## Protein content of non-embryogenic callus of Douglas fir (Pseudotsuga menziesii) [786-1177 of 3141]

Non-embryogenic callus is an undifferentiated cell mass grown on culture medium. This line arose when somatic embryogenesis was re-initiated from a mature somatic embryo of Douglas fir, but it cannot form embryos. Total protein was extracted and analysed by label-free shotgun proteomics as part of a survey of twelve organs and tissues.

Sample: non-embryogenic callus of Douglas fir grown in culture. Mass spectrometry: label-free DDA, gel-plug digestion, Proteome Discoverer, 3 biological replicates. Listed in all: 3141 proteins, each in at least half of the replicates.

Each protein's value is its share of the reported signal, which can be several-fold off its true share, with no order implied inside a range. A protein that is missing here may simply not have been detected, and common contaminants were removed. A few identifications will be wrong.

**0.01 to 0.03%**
gene_or_accession,protein
AMYS_HUMAN,
PSME_00000044-RA,protein argonaute 1-like isoform X1
PSME_00000066-RA,"Glucose-6-phosphate isomerase, cytosolic 1"
PSME_00000124-RA,CCR4-NOT transcription complex subunit 10-B-like
PSME_00000168-RA,villin-3
PSME_00000181-RA,26S proteasome AAA-ATPase subunit family protein
PSME_00000209-RA,ATP-citrate synthase beta chain protein 2
PSME_00000217-RA,rab family GTPase
PSME_00000380-RA,histone H2B-like
PSME_00000400-RA,60S ribosomal protein L21-1
PSME_00000476-RA,ATP-dependent chaperone ClpB
PSME_00000479-RA,"DNA helicase, TBP-interacting protein"
PSME_00000494-RA,probable aminotransferase TAT2 isoform X2
PSME_00000510-RA,serine/threonine protein phosphatase 2A 59 kDa regulatory subunit B' gamma isoform-like
PSME_00000549-RA,proline iminopeptidase
PSME_00000575-RA,"anthranilate synthase alpha subunit 2, chloroplastic isoform X2"
PSME_00000622-RA,"Mitochondrial glycoprotein family protein, putative isoform 1"
PSME_00000628-RA,Fatty acid hydroxylase superfamily isoform 2
PSME_00000629-RA,"chorismate synthase, chloroplastic isoform X2"
PSME_00000764-RA,"carbamoyl-phosphate synthase large chain, chloroplastic-like"
PSME_00000777-RA,40S ribosomal protein S7-like
PSME_00000805-RA,acid phosphatase 1-like
PSME_00000833-RA,villin-4
PSME_00000864-RA,glutathione S-transferase L3-like isoform X1
PSME_00001232-RA,GTP-binding nuclear protein Ran-A1-like
PSME_00001299-RA,tetraspanin-8
PSME_00001343-RA,beta-galactosidase 8
PSME_00001415-RA,"argininosuccinate lyase, chloroplastic"
PSME_00001416-RA,sulfite oxidase-like isoform X2
PSME_00001574-RA,Tubulin beta-1 chain
PSME_00001579-RA,
PSME_00001649-RA,vesicle-fusing ATPase-like isoform X1
PSME_00001805-RA,mitochondrial acidic protein MAM33-like
PSME_00001932-RA,"alanine aminotransferase 2, mitochondrial-like"
PSME_00002021-RA,serine carboxypeptidase-like 45
PSME_00002059-RA,"cysteine desulfurase 1, mitochondrial"
PSME_00002089-RA,heat shock protein 83-like
PSME_00002107-RA,DNA replication licensing factor MCM3
PSME_00002109-RA,ribose-phosphate pyrophosphokinase 4 isoform X1
PSME_00002208-RA,lipoxygenase isoform X1
PSME_00002333-RA,probable carboxylesterase 15
PSME_00002423-RA,"ribosome-recycling factor, chloroplastic isoform X1"
PSME_00002506-RA,intracellular hyaluronan-binding protein 4 isoform X1
PSME_00002639-RA,lactoylglutathione lyase
PSME_00002652-RA,probable inositol oxygenase
PSME_00002654-RA,probable inositol oxygenase
PSME_00002673-RA,sister chromatid cohesion 1 protein 4
PSME_00002746-RA,DEAD-box ATP-dependent RNA helicase 38-like
PSME_00002971-RA,lysine--tRNA ligase-like isoform X1
PSME_00003097-RA,Mitogen-activated protein kinase kinase 6
PSME_00003134-RA,WD-40 repeat-containing protein MSI4-like
PSME_00003459-RA,"stromal 70 kDa heat shock-related protein, chloroplastic-like"
PSME_00003477-RA,probable protein phosphatase 2C 76
PSME_00003703-RA,lipoxygenase
PSME_00003705-RA,flowering time control protein FCA isoform X2
PSME_00003708-RA,far upstream element-binding protein 1-like
PSME_00003745-RA,L-gulonolactone oxidase
PSME_00003753-RA,60S ribosomal protein L37a-like isoform X1
PSME_00003891-RA,zinc finger CCCH domain-containing protein 8-like isoform X1
PSME_00003916-RA,26S protease regulatory subunit 8 homolog A
PSME_00004099-RA,"cytochrome c oxidase subunit 5b-2, mitochondrial"
PSME_00004104-RA,GTP-binding protein YPTM2
PSME_00004334-RA,dentin sialophosphoprotein-like isoform X4
PSME_00004775-RA,peptide methionine sulfoxide reductase A1-like
PSME_00004839-RA,V-type proton ATPase subunit C
PSME_00004919-RA,"chaperone protein ClpB3, mitochondrial"
PSME_00005067-RA,target of Myb protein 1
PSME_00005109-RA,probable linoleate 9S-lipoxygenase 5
PSME_00005180-RA,protein STRICTOSIDINE SYNTHASE-LIKE 5-like
PSME_00005300-RA,"carbamoyl-phosphate synthase large chain, chloroplastic-like"
PSME_00005305-RA,"succinate dehydrogenase subunit 6, mitochondrial"
PSME_00005581-RA,probable galactinol--sucrose galactosyltransferase 2
PSME_00005642-RA,probable phospholipid hydroperoxide glutathione peroxidase
PSME_00005680-RA,"ADP,ATP carrier protein 3, mitochondrial"
PSME_00005924-RA,peroxidase A2-like
PSME_00006154-RA,probable Xaa-Pro aminopeptidase P isoform X2
PSME_00006251-RA,26S proteasome regulatory subunit RPN13
PSME_00006277-RA,LOW QUALITY PROTEIN: acidic leucine-rich nuclear phosphoprotein 32-related protein-like
PSME_00006322-RA,"imidazole glycerol phosphate synthase hisHF, chloroplastic isoform X1"
PSME_00006340-RA,"Nucleic acid-binding, OB-fold-like protein"
PSME_00006470-RA,methylthioribose-1-phosphate isomerase
PSME_00006600-RA,protein transport protein SEC16B homolog
PSME_00006653-RA,"3-ketoacyl-CoA thiolase 2, peroxisomal isoform X1"
PSME_00006788-RA,expansin-A8-like
PSME_00006933-RA,polyadenylate-binding protein RBP47 isoform X2
PSME_00006965-RA,Actin-like ATPase superfamily protein isoform 1
PSME_00006978-RA,nucleolin
PSME_00007173-RA,serine/threonine-protein phosphatase PP2A catalytic subunit
PSME_00007175-RA,14-3-3-like protein GF14 iota
PSME_00007365-RA,Coatomer subunit delta
PSME_00007502-RA,mannose-1-phosphate guanyltransferase alpha isoform X1
PSME_00007510-RA,GDSL esterase/lipase At4g01130-like
PSME_00007616-RA,40S ribosomal protein SA
PSME_00007702-RA,60S ribosomal protein L28-2-like
PSME_00007725-RA,cell division cycle protein 48 homolog
PSME_00007835-RA,thioredoxin H-type-like
PSME_00007932-RA,"presequence protease 1, chloroplastic/mitochondrial"
PSME_00007962-RA,glycerate dehydrogenase isoform X2
PSME_00008062-RA,actin-depolymerizing factor 7-like
PSME_00008089-RA,ribulose bisphosphate carboxylase small chain clone 512-like
PSME_00008130-RA,formation of crista junctions protein 1-like isoform X2
PSME_00008134-RA,not_annotated
PSME_00008870-RA,"allene oxide synthase, chloroplastic-like"
PSME_00008912-RA,nicotinamidase 2
PSME_00009105-RA,rab family GTPase
PSME_00009208-RA,serine--tRNA ligase isoform X2
PSME_00009380-RA,elongation factor 1-alpha
PSME_00009850-RA,transmembrane protein 214
PSME_00009858-RA,"amidophosphoribosyltransferase, chloroplastic-like"
PSME_00010082-RA,tropinone reductase homolog At1g07440-like isoform X2
PSME_00010083-RA,tropinone reductase homolog At1g07440-like isoform X1
PSME_00010223-RA,tetraketide alpha-pyrone reductase 2-like
PSME_00010271-RA,laccase-12
PSME_00010293-RA,apolipoprotein D
PSME_00010391-RA,Long-chain acyl-CoA synthetase 6
PSME_00010469-RA,nuclear transport factor 2
PSME_00010499-RA,nodal modulator 3
PSME_00010711-RA,glutathione S-transferase F10-like
PSME_00010714-RA,glycoside hydrolase family 18 protein
PSME_00010735-RA,ATP-dependent RNA helicase DBP2-like
PSME_00010814-RA,DEAD-box ATP-dependent RNA helicase 20
PSME_00010906-RA,"acetolactate synthase small subunit 1, chloroplastic-like"
PSME_00011004-RA,"cell division protein FtsZ homolog 1, chloroplastic"
PSME_00011062-RA,NEDD8-activating enzyme E1 catalytic subunit
PSME_00011165-RA,not_annotated
PSME_00011204-RA,alcohol dehydrogenase 1-like
PSME_00011205-RA,alcohol dehydrogenase 1
PSME_00011312-RA,plastidic glucose transporter 4-like
PSME_00011436-RA,"carbamoyl-phosphate synthase small chain, chloroplastic-like"
PSME_00011481-RA,late embryogenesis abundant protein Lea14-A
PSME_00011517-RA,protein ROOT HAIR DEFECTIVE 3 homolog 1
PSME_00011716-RA,phenylalanine ammonia-lyase
PSME_00011781-RA,prolyl endopeptidase
PSME_00011848-RA,probable low-specificity L-threonine aldolase 1 isoform X1
PSME_00011991-RA,actin-like
PSME_00012288-RA,serine carboxypeptidase-like 42
PSME_00012389-RA,phosphomannomutase-like isoform X2
PSME_00012512-RA,"NAD-dependent malic enzyme 62 kDa isoform, mitochondrial"
PSME_00012515-RA,"LOW QUALITY PROTEIN: alpha-glucan phosphorylase, H isozyme-like"
PSME_00012536-RA,"glutamate-1-semialdehyde 2,1-aminomutase, chloroplastic"
PSME_00012696-RA,heterogeneous nuclear ribonucleoprotein Q-like
PSME_00012822-RA,not_annotated
PSME_00012872-RA,Copper ion binding isoform 1
PSME_00013038-RA,66 kDa stress protein isoform X1
PSME_00013075-RA,thioredoxin reductase NTRB-like
PSME_00013095-RA,"2-oxoglutarate dehydrogenase, mitochondrial"
PSME_00013276-RA,Glutathione synthetase 2 isoform 1
PSME_00013311-RA,RAB GTPase homolog B1C
PSME_00013324-RA,lipase-like PAD4
PSME_00013463-RA,"28 kDa ribonucleoprotein, chloroplastic-like"
PSME_00013623-RA,"peroxidase 56-like, partial"
PSME_00013626-RA,Coatomer subunit delta
PSME_00013867-RA,nucleosome assembly protein family
PSME_00014106-RA,"chaperone protein ClpB3, chloroplastic isoform X2"
PSME_00014107-RA,"chaperone protein ClpB3, chloroplastic"
PSME_00014230-RA,26S proteasome non-ATPase regulatory subunit 4 homolog
PSME_00014443-RA,polyadenylate-binding protein RBP47B' isoform X1
PSME_00014444-RA,polyadenylate-binding protein RBP47B' isoform X2
PSME_00014711-RA,"cytochrome b-c1 complex subunit 7-2-like, partial"
PSME_00015161-RA,protein FAM98B
PSME_00015164-RA,"probable 6-phosphogluconolactonase 4, chloroplastic isoform X1"
PSME_00015245-RA,"pentatricopeptide repeat-containing protein At4g32450, mitochondrial-like"
PSME_00015628-RA,60S ribosomal protein L27-3
PSME_00015642-RA,staphylococcal nuclease domain-containing protein 1
PSME_00015665-RA,IAA-amino acid hydrolase ILR1-like 5 isoform X1
PSME_00015720-RA,peroxisomal membrane protein 11C-like
PSME_00016525-RA,galactokinase
PSME_00016527-RA,villin-3
PSME_00016621-RA,60S ribosomal protein L17-2-like isoform X1
PSME_00016743-RA,"alpha-1,4 glucan phosphorylase L-2 isozyme, chloroplastic/amyloplastic"
PSME_00017116-RA,lipase-like PAD4
PSME_00017169-RA,NADH dehydrogenase
PSME_00017170-RA,probable aldo-keto reductase 1-like
PSME_00017190-RA,probable alpha-galactosidase
PSME_00017410-RA,phosphoenolpyruvate carboxykinase
PSME_00017519-RA,importin-5
PSME_00017523-RA,xyloglucan endotransglucosylase/hydrolase protein 9-like
PSME_00017606-RA,probable protein phosphatase 2C 59
PSME_00017689-RA,pathogenesis-related protein 1-like protein
PSME_00017755-RA,"DAG protein, chloroplastic"
PSME_00017816-RA,60S ribosomal protein L10a-1-like
PSME_00018174-RA,not_annotated
PSME_00018393-RA,
PSME_00018543-RA,"2-isopropylmalate synthase 2, chloroplastic-like"
PSME_00018592-RA,FRIGIDA-like protein 3
PSME_00018681-RA,NADH dehydrogenase
PSME_00018691-RA,"ATP-dependent Clp protease proteolytic subunit 2, mitochondrial-like"
PSME_00018920-RA,"2-oxoglutarate dehydrogenase, mitochondrial-like"
PSME_00018921-RA,"2-oxoglutarate dehydrogenase, mitochondrial"
PSME_00018977-RA,putative methionine--tRNA ligase
PSME_00019171-RA,purple acid phosphatase 3-like isoform X1
PSME_00019295-RA,probable inactive receptor kinase At2g26730
PSME_00019531-RA,LOW QUALITY PROTEIN: probable alkaline/neutral invertase D
PSME_00019729-RA,cytosolic aldehyde dehydrogenase
PSME_00019907-RA,LOW QUALITY PROTEIN: probable nucleoredoxin 1
PSME_00019974-RA,UBP1-associated protein 2C
PSME_00020111-RA,Ubiquitin-conjugating enzyme 36 isoform 2
PSME_00020211-RA,putative glucose-6-phosphate 1-epimerase
PSME_00020216-RA,"ATPase 1, plasma membrane-type"
PSME_00020361-RA,Neutral/alkaline non-lysosomal ceramidase isoform 2
PSME_00020438-RA,aquaporin PIP1-3-like
PSME_00020689-RA,lysosomal beta glucosidase
PSME_00020934-RA,hydroxyacylglutathione hydrolase cytoplasmic
PSME_00021145-RA,"phosphoribosylformylglycinamidine cyclo-ligase, chloroplastic/mitochondrial"
PSME_00021242-RA,pyruvate dehydrogenase E1 component subunit beta
PSME_00021394-RA,
PSME_00021596-RA,U1 small nuclear ribonucleoprotein A-like isoform X1
PSME_00021751-RA,putative methyltransferase DDB_G0268948
PSME_00021906-RA,"D-2-hydroxyglutarate dehydrogenase, mitochondrial isoform X2"
PSME_00022113-RA,"diaminopimelate decarboxylase 1, chloroplastic"
PSME_00022285-RA,
PSME_00022324-RA,"D-3-phosphoglycerate dehydrogenase 1, chloroplastic"
PSME_00022398-RA,"cysteine desulfurase 2, chloroplastic"
PSME_00022499-RA,methionine S-methyltransferase
PSME_00022612-RA,dolichyl-diphosphooligosaccharide--protein glycosyltransferase subunit 1A
PSME_00022639-RA,Tubulin beta-1 chain
PSME_00022740-RA,ABC transporter E family member 2 isoform X1
PSME_00022861-RA,lysM and putative peptidoglycan-binding domain-containing protein 2-like
PSME_00022879-RA,"myosin heavy chain, skeletal muscle"
PSME_00023024-RA,protein BOBBER 1
PSME_00023288-RA,serine carboxypeptidase-like 45
PSME_00023415-RA,heterogeneous nuclear ribonucleoprotein 1
PSME_00023444-RA,peptidase family protein
PSME_00023459-RA,serine carboxypeptidase-like
PSME_00023602-RA,"fructose-1,6-bisphosphatase, cytosolic"
PSME_00023779-RA,probable phospholipid hydroperoxide glutathione peroxidase
PSME_00023820-RA,
PSME_00023908-RA,stem-specific protein TSJT1-like
PSME_00023917-RA,peroxidase 12-like
PSME_00024109-RA,"ADP,ATP carrier protein 1, mitochondrial-like"
PSME_00024203-RA,ubiquitin-like modifier-activating enzyme atg7
PSME_00024378-RA,proteasome subunit alpha type-6
PSME_00024393-RA,proline-rich receptor-like protein kinase PERK15
PSME_00024557-RA,histone H3.3
PSME_00025045-RA,subtilisin-like protease isoform X2
PSME_00025090-RA,probable L-ascorbate peroxidase 4-like
PSME_00025127-RA,spermidine synthase 1
PSME_00025506-RA,"60S ribosomal protein L8, putative"
PSME_00025844-RA,"DNA repair protein reca, putative"
PSME_00025958-RA,sucrose-phosphatase 2-like
PSME_00025994-RA,alpha-galactosidase
PSME_00026146-RA,4-coumarate--CoA ligase-like 7
PSME_00026180-RA,golgin subfamily A member 4 isoform X3
PSME_00026199-RA,"aldehyde dehydrogenase family 2 member B7, mitochondrial-like"
PSME_00026301-RA,leucine-rich repeat extensin-like protein 4
PSME_00026375-RA,"protein disulfide oxidoreductase, putative"
PSME_00026577-RA,S-adenosylmethionine synthase 2
PSME_00026624-RA,Stearoy-ACP desaturase
PSME_00027111-RA,probable xyloglucan endotransglucosylase/hydrolase protein B
PSME_00027142-RA,aldo-keto reductase family 4 member C9
PSME_00027295-RA,early nodulin-like protein 2
PSME_00027399-RA,"ketol-acid reductoisomerase, chloroplast precursor, putative"
PSME_00027608-RA,tubulin beta-1 chain isoform X2
PSME_00027907-RA,elongation factor P-like
PSME_00027953-RA,CLP protease proteolytic subunit 2
PSME_00028051-RA,"outer envelope pore protein 16-2, chloroplastic-like isoform X2"
PSME_00028107-RA,UDP-glucose 6-dehydrogenase 4
PSME_00028197-RA,"glycine--tRNA ligase 1, mitochondrial-like"
PSME_00028543-RA,UPF0160 protein C694.04c
PSME_00028627-RA,probable xyloglucan endotransglucosylase/hydrolase protein B
PSME_00028685-RA,"outer envelope pore protein 16-3, chloroplastic/mitochondrial"
PSME_00028723-RA,polyadenylate-binding protein 5
PSME_00028783-RA,U4/U6 small nuclear ribonucleoprotein Prp31
PSME_00029258-RA,"grpE protein homolog, mitochondrial-like isoform X2"
PSME_00029276-RA,cysteine proteinase RD19a-like
PSME_00029563-RA,ATP synthase CF1 alpha chain (chloroplast)
PSME_00029905-RA,bifunctional aspartate aminotransferase and glutamate/aspartate-prephenate aminotransferase
PSME_00030126-RA,universal stress protein A-like protein isoform X1
PSME_00030271-RA,beta-D-xylosidase 4
PSME_00030564-RA,probable cytosolic oligopeptidase A
PSME_00030624-RA,peroxidase 12
PSME_00030692-RA,basic leucine zipper and W2 domain-containing protein 2-like
PSME_00030732-RA,60S ribosomal protein L5
PSME_00030801-RA,glycine-rich RNA-binding protein GRP1A-like
PSME_00030812-RA,26S proteasome non-ATPase regulatory subunit 8 homolog A
PSME_00030837-RA,vacuolar-processing enzyme
PSME_00030925-RA,"serine hydroxymethyltransferase 3, chloroplastic"
PSME_00030975-RA,NEDD8-activating enzyme E1 regulatory subunit-like
PSME_00031053-RA,polyadenylate-binding protein RBP45 isoform X1
PSME_00031180-RA,ABC transporter E family member 2
PSME_00031251-RA,hypersensitive-induced response protein 1
PSME_00031342-RA,probable aldo-keto reductase 1-like
PSME_00031527-RA,major allergen Pru ar 1
PSME_00031528-RA,major allergen Pru ar 1
PSME_00031614-RA,"heat shock 70 kDa protein, mitochondrial-like"
PSME_00031818-RA,26S proteasome non-ATPase regulatory subunit 4 homolog
PSME_00031912-RA,"bifunctional L-3-cyanoalanine synthase/cysteine synthase 2, mitochondrial isoform X1"
PSME_00031932-RA,"probable glucan endo-1,3-beta-glucosidase A6"
PSME_00032099-RA,catalase isozyme 1-like
PSME_00032248-RA,probable mannitol dehydrogenase
PSME_00032253-RA,soluble inorganic pyrophosphatase 1 isoform X1
PSME_00032518-RA,thaumatin-like protein 1
PSME_00032578-RA,cinnamoyl-CoA reductase 1-like
PSME_00032683-RA,CO(2)-response secreted protease-like
PSME_00032758-RA,"glutathione reductase, chloroplastic"
PSME_00032969-RA,GEM-like 1
PSME_00032975-RA,"putative quinone-oxidoreductase homolog, chloroplastic"
PSME_00033063-RA,tetrahydrocannabinolic acid synthase-like
PSME_00033087-RA,"outer envelope pore protein 24A, chloroplastic-like"
PSME_00033216-RA,glucose-1-phosphate adenylyltransferase
PSME_00033311-RA,eukaryotic translation initiation factor 3 subunit K
PSME_00033349-RA,ribosomal protein L7Ae/L30e/S12e/Gadd45 family protein
PSME_00033660-RA,probable histone H2A.7
PSME_00034007-RA,tetraspanin-3
PSME_00034293-RA,plastidial pyruvate kinase 2-like
PSME_00034707-RA,"isovaleryl-CoA dehydrogenase, mitochondrial"
PSME_00034734-RA,40S ribosomal protein S17
PSME_00034768-RA,alanine--tRNA ligase
PSME_00034797-RA,"glycine cleavage system H protein, mitochondrial-like"
PSME_00035104-RA,"ferritin-3, chloroplastic"
PSME_00035160-RA,4-coumarate--CoA ligase-like 7
PSME_00035171-RA,probable UMP/CMP kinase 3 isoform X1
PSME_00035461-RA,"probable ATP synthase 24 kDa subunit, mitochondrial"
PSME_00035580-RA,NHP2-like protein 1
PSME_00035682-RA,cysteine-rich repeat secretory protein 15-like isoform X1
PSME_00035705-RA,"arginine biosynthesis bifunctional protein ArgJ, chloroplastic"
PSME_00035744-RA,"Fe superoxide dismutase 2 isoform 2, partial"
PSME_00035988-RA,nucleolin
PSME_00036022-RA,ras-related protein RABA2a
PSME_00036090-RA,importin subunit beta-1
PSME_00036156-RA,allene oxide synthase
PSME_00036403-RA,"long chain acyl-CoA synthetase 9, chloroplastic-like"
PSME_00036544-RA,Lipid transfer protein
PSME_00036653-RA,ureidoglycolate hydrolase
PSME_00037338-RA,"BAHD family acyltransferase, clade V"
PSME_00037479-RA,
PSME_00037505-RA,translocon-associated protein subunit alpha-like
PSME_00037911-RA,Xylem bark cysteine peptidase 3 isoform 1
PSME_00038014-RA,protein couch potato-like
PSME_00038015-RA,ankyrin repeat domain-containing protein 2
PSME_00038031-RA,proliferating cell nuclear antigen
PSME_00038259-RA,SAM50-like protein SPAC17C9.06
PSME_00038346-RA,leukotriene A-4 hydrolase homolog
PSME_00038475-RA,isocitrate dehydrogenase
PSME_00038973-RA,"arogenate dehydratase/prephenate dehydratase 6, chloroplastic-like"
PSME_00039500-RA,inosine-5'-monophosphate dehydrogenase 2
PSME_00039505-RA,xylulose kinase-like isoform X3
PSME_00039708-RA,
PSME_00039771-RA,eukaryotic translation initiation factor 2 subunit alpha-like
PSME_00040188-RA,"mitochondrial phosphate carrier protein 3, mitochondrial"
PSME_00040315-RA,26S proteasome regulatory subunit 4 homolog B
PSME_00040367-RA,U2 small nuclear ribonucleoprotein A' isoform X2
PSME_00040542-RA,ras-related protein RABA1f
PSME_00040644-RA,jasmonate O-methyltransferase-like
PSME_00040829-RA,probable polygalacturonase
PSME_00041395-RA,
PSME_00041914-RA,"glycine--tRNA ligase 1, mitochondrial-like"
PSME_00041931-RA,heterogeneous nuclear ribonucleoprotein U-like protein 1 isoform X1
PSME_00041977-RA,homocysteine S-methyltransferase 2
PSME_00042511-RA,Thioredoxin
PSME_00043197-RA,ras-related protein RABA5c-like
PSME_00043730-RA,"grpE protein homolog, mitochondrial"
PSME_00044511-RA,UBP1-associated protein 2C
PSME_00044624-RA,glutelin type-A 1-like
PSME_00044770-RA,40S ribosomal protein S11 isoform X2
PSME_00044851-RA,isoflavone reductase-like protein
PSME_00044855-RA,GDSL esterase/lipase At1g09390
PSME_00045024-RA,probable aldo-keto reductase 4
PSME_00045496-RA,"3-oxo-Delta(4,5)-steroid 5-beta-reductase"
PSME_00045546-RA,"fad oxidoreductase, putative"
PSME_00046252-RA,glutathione S-transferase U17-like
PSME_00046317-RA,Uncharacterized protein isoform 1
PSME_00046562-RA,5-oxoprolinase
PSME_00046573-RA,probable pectinesterase 53
PSME_00046667-RA,peroxidase 21
PSME_00046838-RA,cell division control protein 48 homolog D
PSME_00047097-RA,Acyl-activating enzyme 7
PSME_00047486-RA,"methylcrotonoyl-CoA carboxylase beta chain, mitochondrial"
PSME_00047537-RA,"glucan endo-1,3-beta-glucosidase"
PSME_00047600-RA,"glucan endo-1,3-beta-glucosidase 3 isoform X2"
PSME_00047616-RA,glutaredoxin
PSME_00047648-RA,LOW QUALITY PROTEIN: GDSL esterase/lipase At4g01130
PSME_00047891-RA,isopentenyl diphosphate isomerase
PSME_00048781-RA,aminoacylase-1 isoform X1
PSME_00048866-RA,aminoacylase-1 isoform X2
PSME_00049080-RA,peroxidase 72-like
PSME_00049267-RA,"allene oxide synthase, chloroplastic-like"
PSME_00049291-RA,profilin-1
PSME_00050001-RA,bilirubin oxidase-like
PSME_00050055-RA,probable NAD(P)H dehydrogenase (quinone) FQR1-like 1
PSME_00051101-RA,monothiol glutaredoxin-S17
PSME_00051470-RA,"hydroxyphenylpyruvate reductase-like, partial"
PSME_00052049-RA,"6,7-dimethyl-8-ribityllumazine synthase, chloroplastic"
PSME_00052359-RA,germin-like protein subfamily 1 member 1
PSME_00052443-RA,allene oxide synthase
PSME_00053281-RA,activator of 90 kDa heat shock protein ATPase homolog
PSME_00054246-RA,protein fluG isoform X2
PSME_00055415-RA,red chlorophyll catabolite reductase
PSME_00055509-RA,blue copper protein-like
PSME_00055567-RA,ruvB-like 2
PSME_00055816-RA,
PSME_00056929-RA,"alpha-1,4-glucan-protein synthase"